== BCAM1250 Probable acetyl-CoA hydrolase/transferase in Burkholderia cenocepacia ==

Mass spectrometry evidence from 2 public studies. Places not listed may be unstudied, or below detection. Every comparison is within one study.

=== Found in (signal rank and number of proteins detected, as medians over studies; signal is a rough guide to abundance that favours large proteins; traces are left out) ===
• cultured cells | no. 220 of 1800 (1 study)

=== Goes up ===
• pglL deletion vs wild type, in Burkholderia cenocepacia K56-2 cells: 1.8× (n=4)
• fliF deletion vs wild type, in Burkholderia cenocepacia K56-2 cells: 5.1× (n=4)